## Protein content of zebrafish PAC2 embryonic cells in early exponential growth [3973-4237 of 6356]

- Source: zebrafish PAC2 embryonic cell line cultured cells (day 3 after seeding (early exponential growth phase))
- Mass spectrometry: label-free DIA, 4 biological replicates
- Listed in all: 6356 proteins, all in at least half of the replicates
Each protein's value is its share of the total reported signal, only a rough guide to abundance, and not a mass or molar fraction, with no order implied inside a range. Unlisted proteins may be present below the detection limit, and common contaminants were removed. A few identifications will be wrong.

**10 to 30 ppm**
- A0A8M2BAY8
- A0A8M3B6Y7
- A0A8M6YTF7
- A0A8M6YVB2
- A0A8M6Z298
- A0A8M6Z447
- A0A8M9P7C1
- A0A8M9PC53
- A0A8M9PLP7
- A0A8M9Q174
- A0A8M9QGJ8
- aar2 Protein AAR2 homolog
- abcb6a ATP-binding cassette sub-family B member 6
- adcy6b adenylate cyclase
- agap1 Arf-GAP with GTPase, ANK repeat and PH domain-containing protein 1
- aif1l Allograft inflammatory factor 1-like
- aldh5a1 Succinate-semialdehyde dehydrogenase
- ankhb Progressive ankylosis protein homolog B
- ankrd44 Serine/threonine-protein phosphatase 6 regulatory ankyrin repeat subunit B isoform X2
- apbb1 Amyloid beta (A4) precursor protein-binding, family B, member 1 (Fe65)
- appl2 DCC-interacting protein 13-beta
- arfgef1 ADP-ribosylation factor guanine nucleotide-exchange factor 1 (brefeldin A-inhibited)
- arih2 RBR-type E3 ubiquitin transferase
- arl6 ADP-ribosylation factor-like protein 6
- arl8bb ADP-ribosylation factor-like 8Bb
- armc1l Armadillo repeat-containing protein 1
- arpp19a cAMP-regulated phosphoprotein 19a
- arsh Arylsulfatase D isoform X1
- ascc2 Activating signal cointegrator 1 complex subunit 2
- atad1a Outer mitochondrial transmembrane helix translocase
- atg4b Cysteine protease ATG4B
- atxn2 Ataxin-2 isoform X3
- baz2a Bromodomain adjacent to zinc finger domain protein 2A
- bckdhb 2-oxoisovalerate dehydrogenase subunit beta, mitochondrial
- bco1 Beta,beta-carotene 15,15'-dioxygenase
- bet1 BET1 homolog
- bicd2b Protein bicaudal D homolog 2 isoform X2
- cacybp Calcyclin-binding protein
- caskb Peripheral plasma membrane protein CASK
- casp10 Caspase 10, apoptosis-related cysteine peptidase
- cbsb Cystathionine beta-synthase
- ccndbp1 Cyclin-D1-binding protein 1 homolog
- cdc42ep1a Cdc42 effector protein 1
- cdk6 cyclin-dependent kinase
- cers5 Ceramide synthase 5
- chd2 Chromodomain-helicase-DNA-binding protein 2
- ciao1 Probable cytosolic iron-sulfur protein assembly protein ciao1
- ciz1a Cdkn1a-interacting zinc finger protein 1a
- cmtm6 CKLF-like MARVEL transmembrane domain-containing 6
- cnot6l CCR4-NOT transcription complex subunit 6-like
- cnot8 poly(A)-specific ribonuclease
- coa3a Cytochrome c oxidase assembly factor 3 homolog, mitochondrial
- cog2 Conserved oligomeric Golgi complex subunit 2
- commd3 COMM domain-containing protein 3
- cpdp Deoxyribodipyrimidine photo-lyase
- crot Peroxisomal carnitine O-octanoyltransferase
- crybg1a Crystallin beta-gamma domain-containing 1a
- ctdspl2a CTD small phosphatase-like protein 2-A
- ctsc Dipeptidyl peptidase 1
- cwc22 Pre-mRNA-splicing factor CWC22 homolog
- cyb5b Cytochrome b5 type B
- cyb5d2 Neuferricin
- dcp1b 5'-(N(7)-methylguanosine 5'-triphospho)-[mRNA] hydrolase
- dhps Deoxyhypusine synthase
- dnajc1 DnaJ homolog subfamily C member 1
- dnttip2 Deoxynucleotidyltransferase terminal-interacting protein 2
- dph6 Diphthine--ammonia ligase
- dus1l tRNA-dihydrouridine(16/17) synthase [NAD(P)(+)]-like
- eef1akmt1 EEF1A lysine methyltransferase 1
- eef1akmt2 EEF1A lysine methyltransferase 2
- eloca Elongin-C
- elp6 Elongator complex protein 6
- emc4 ER membrane protein complex subunit 4
- ENSBTAP00000016040
- epha3 receptor protein-tyrosine kinase
- exd2 Exonuclease 3'-5' domain-containing protein 2
- extl2 Exostosin-like 2
- fa19b12 Uncharacterized protein LOC560551
- fam114a1 Fam114a1 protein
- fam177a1 Im:7162964 protein
- fam3a FAM3 metabolism-regulating-signaling molecule A
- fbxw2 F-box/WD repeat-containing protein 2
- flot2b Flotillin
- foxj3 Forkhead box J3
- foxk2a Forkhead box protein K2
- fzd1 Frizzled class receptor 1
- gan Gigaxonin
- gemin5 Gem-associated protein 5 isoform X2
- ggh folate gamma-glutamyl hydrolase
- gimap4 GTPase IMAP family member 4
- gins1 DNA replication complex GINS protein PSF1
- gins3 DNA replication complex GINS protein PSF3
- git2b Zgc:158416
- gmfb Glia maturation factor
- gmppaa Mannose-1-phosphate guanylyltransferase regulatory subunit alpha-A
- gnai3 Adenylate cyclase-inhibiting G alpha protein
- gng12a Guanine nucleotide-binding protein subunit gamma
- gpsm1b AGS3
- gstm.2 glutathione transferase
- gtf2e2 Transcription initiation factor IIE subunit beta
- hdac6 Protein deacetylase HDAC6
- ifih1 RNA helicase
- itga9 Integrin alpha-9
- kat7b Histone acetyltransferase
- kctd17 BTB/POZ domain-containing protein KCTD5 isoform X1
- kif13ba Kinesin-like protein KIF13B isoform X1
- kpna6 Importin subunit alpha
- lcmt1 Leucine carboxyl methyltransferase 1
- ldb1b LIM-domain binding factor 1b
- lima1b Uncharacterized protein lima1b isoform X1
- lix1l LIX1-like protein isoform X1
- llph Protein LLP homolog
- lmbrd2a G-protein coupled receptor-associated protein LMBRD2a isoform 1
- lmcd1 LIM and cysteine-rich domains 1
- lpla Lipoprotein lipase
- lrrfip1b Leucine-rich repeat flightless-interacting protein 2 isoform X2
- maea E3 ubiquitin-protein transferase MAEA
- man2a1 Alpha-mannosidase
- map2k2a Dual specificity mitogen-activated protein kinase kinase 2
- max Protein max
- med24 Mediator of RNA polymerase II transcription subunit 24
- mettl1 tRNA (guanine-N(7)-)-methyltransferase
- mfsd5 Molybdate-anion transporter
- mgst1.2 Microsomal glutathione S-transferase 1
- micos10 MICOS complex subunit MIC10
- mmgt1 ER membrane protein complex subunit 5
- mospd2 Motile sperm domain-containing 2
- mrpl42 Large ribosomal subunit protein mL42
- mrps2 Small ribosomal subunit protein uS2m
- mrps28 Zgc:152965
- msto1 Protein misato homolog 1
- mt-co1 Cytochrome c oxidase subunit 1
- mt-nd4 NADH-ubiquinone oxidoreductase chain 4
- mtpap Mitochondrial poly(A) polymerase
- mtpn Myotrophin
- mtrf1l Peptide chain release factor 1-like, mitochondrial
- mvb12ba Family with sequence similarity 125, member B, duplicate a
- myo6a Unconventional myosin-VI
- ndufa5 NADH dehydrogenase [ubiquinone] 1 alpha subcomplex subunit 5
- ndufaf4 NADH dehydrogenase [ubiquinone] 1 alpha subcomplex assembly factor 4
- neu1 Sialidase-1
- nlrc3l NLR family CARD domain-containing protein 3 isoform X1
- nop16 Nucleolar protein 16
- nrf1 Nuclear respiratory factor 1
- numbl Numb-like protein
- nup50 Nuclear pore complex protein Nup50
- osbpl5 Oxysterol-binding protein
- oxa1l Mitochondrial inner membrane protein OXA1L
- pafah1b2 Platelet-activating factor acetylhydrolase IB subunit alpha2
- paip1 Polyadenylate-binding protein-interacting protein 1
- papola polynucleotide adenylyltransferase
- pbx2 Pre-B-cell leukemia transcription factor 2 isoform X1
- pcmtl Protein-L-isoaspartate O-methyltransferase
- pecr Peroxisomal trans-2-enoyl-CoA reductase
- pfdn4 Prefoldin subunit 4
- phf2 Lysine-specific demethylase phf2
- phldb2b Pleckstrin homology-like domain family B member 1
- pi4k2a Phosphatidylinositol 4-kinase type 2-alpha
- pip4k2ab Phosphatidylinositol 5-phosphate 4-kinase type-2 alpha
- plcg1 1-phosphatidylinositol 4,5-bisphosphate phosphodiesterase gamma
- plekha2 Si:ch211-204d2.4
- plpp5 Phosphatidic acid phosphatase type 2 domain containing 1B
- plscr3b Phospholipid scramblase
- poglut2 Protein O-glucosyltransferase 2
- polr1e DNA-directed RNA polymerase I subunit RPA49
- polr3a DNA-directed RNA polymerase subunit
- polr3f DNA-directed RNA polymerase III subunit RPC6
- ppil4 Peptidyl-prolyl cis-trans isomerase
- ppp2caa Serine/threonine-protein phosphatase
- ppp6r2b Protein phosphatase 6, regulatory subunit 2b
- prc2 Zgc:86764
- psmb13a Proteasome subunit beta
- psmd9 26S proteasome non-ATPase regulatory subunit 9
- ptcd1 Pentatricopeptide repeat domain 1
- ptp4a2a Protein tyrosine phosphatase 4A2a
- ptpn13 Tyrosine-protein phosphatase non-receptor type 13
- pts 6-pyruvoyl tetrahydrobiopterin synthase
- qki2 Protein quaking-B
- qsox2 Sulfhydryl oxidase
- r3hcc1l Coiled-coil domain-containing protein R3HCC1L
- rab13 Ras-related protein Rab-13
- rabac1 PRA1 family protein
- rarga Retinoic acid receptor gamma-A
- rdh14a Retinol dehydrogenase 14a
- relch RAB11-binding protein RELCH homolog
- rimoc1 RAB7A-interacting MON1-CCZ1 complex subunit 1
- rnf170 E3 ubiquitin-protein ligase RNF170
- rnmtl1b rRNA methyltransferase 3B, mitochondrial
- rogdi Protein rogdi homolog
- rpz5 Rapunzel 5
- rragca Ras-related GTP-binding protein
- rtf2 Replication termination factor 2
- rwdd RWD domain-containing 4
- scpep1 Carboxypeptidase
- sec61al2 Protein transport protein Sec61 subunit alpha-like 2
- sema6d Semaphorin-6D isoform X3
- sh3gl1a Endophilin-A
- si:ch211-201o1.1 NACHT, LRR and PYD domains-containing protein 3
- si:ch73-212j7.3 Pleckstrin homology domain-containing family G member 3 isoform X1
- si:dkey-178e17.1 Si:dkey-178e17.1
- sil1 Nucleotide exchange factor SIL1
- slain2 SLAIN motif-containing protein 2 isoform X1
- slc12a4 Solute carrier family 12 member 4
- slc30a1a Zinc transporter 1a isoform X1
- slc6a6b Transporter
- smarcc2 SWI/SNF complex subunit SMARCC2
- smarcd2 SWI/SNF-related matrix-associated actin-dependent regulator of chromatin subfamily D member 2 isoform X2
- smarcd3b SWI/SNF-related matrix-associated actin-dependent regulator of chromatin subfamily D member 3b isoform X3
- smyd2a N-lysine methyltransferase SMYD2-A
- snf8 Vacuolar-sorting protein SNF8
- snx5 Sorting nexin
- spryd7a SPRY domain-containing protein 7
- srbd1 S1 RNA-binding domain-containing protein 1 isoform X1
- srsf1b Serine/arginine-rich splicing factor 1B
- ssrp1b FACT complex subunit SSRP1
- st3gal5 Lactosylceramide alpha-2,3-sialyltransferase
- stag1b Cohesin subunit SA
- stam Signal transducing adaptor molecule (SH3 domain and ITAM motif) 1
- stat5b Signal transducer and activator of transcription
- stx16 Syntaxin-16
- swap70b Switch-associated protein 70
- synj1 Synaptojanin-1
- synpo Synaptopodin
- tatdn1 Deoxyribonuclease TATDN1
- tbc1d2b TBC1 domain family, member 2B
- tbce Tubulin-specific chaperone E
- tbk1 Serine/threonine-protein kinase TBK1
- tcp11l1 T-complex 11 (Mouse)-like 1
- them4 Acyl-coenzyme A thioesterase THEM4
- them6 Protein THEM6
- timm10b Mitochondrial import inner membrane translocase subunit Tim10 B
- timm13 Mitochondrial import inner membrane translocase subunit Tim13
- tle3a Transducin-like enhancer protein 3-A isoform 2
- tmem115 Tmem115 protein
- tmem223 Transmembrane protein 223
- tnfaip8l3 Tumor necrosis factor alpha-induced protein 8-like protein 3
- trim69 E3 ubiquitin-protein ligase TRIM69 isoform X3
- trmt61b tRNA (adenine(58)-N(1))-methyltransferase
- trrap Transformation/transcription domain-associated protein
- trub2 Pseudouridylate synthase TRUB2, mitochondrial
- tspan31 Tetraspanin-31
- u2surp U2 snRNP-associated SURP motif-containing protein
- uck2a Uridine-cytidine kinase 2-A
- ufc1 Ubiquitin-fold modifier-conjugating enzyme 1
- usp24 Ubiquitin carboxyl-terminal hydrolase 24
- usp3 Ubiquitin carboxyl-terminal hydrolase
- usp48 Ubiquitin carboxyl-terminal hydrolase 48
- vps13c Intermembrane lipid transfer protein VPS13C isoform X1
- vti1b Vesicle transport through interaction with t-SNAREs 1B
- vwa5a Zgc:92481
- vwa8 von Willebrand factor A domain-containing protein 8
- waplb Wings apart-like protein homolog
- wdr11 WD repeat-containing protein 11
- wdr18 WD repeat-containing protein 18
- wu:fj29h11 Wu:fj29h11
- wwp2 E3 ubiquitin-protein ligase
- wwtr1 WW domain-containing transcription regulator protein 1 isoform X1
- yju2 Splicing factor YJU2
- yy1a Transcription factor YY1
- zc3h7a Zinc finger CCCH domain-containing protein 7A
- zgc:103508 BPTF-associated chromatin complex component 1
- zgc:123258 Uncharacterized protein LOC641502 precursor
- zgc:153317 Normal mucosa of esophagus-specific gene 1 protein
- zgc:154077 Protein C12orf4 homolog
- zgc:77077 15-hydroxyprostaglandin dehydrogenase [NAD(+)]